## Danio rerio nenf (Nenf protein)

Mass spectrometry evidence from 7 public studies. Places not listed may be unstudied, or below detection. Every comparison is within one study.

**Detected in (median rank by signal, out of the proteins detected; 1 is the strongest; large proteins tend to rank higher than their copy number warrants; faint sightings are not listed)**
- larval trunk  rank 1600 of 5700 (1 study)
- endothelial cells  rank 1100 of 2000 (1 study)
- liver  rank 2000 of 5200 (1 study)
- sperm  rank 2100 of 4700 (1 study)
- larva  rank 3000 of 6000 (1 study)
- atrium  rank 3700 of 5300 (1 study)

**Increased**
- day 28 (late stationary phase) vs day 4 (early exponential phase) [zebrafish PAC2 embryonic cell line cultured cells]: 1.7x (n=3)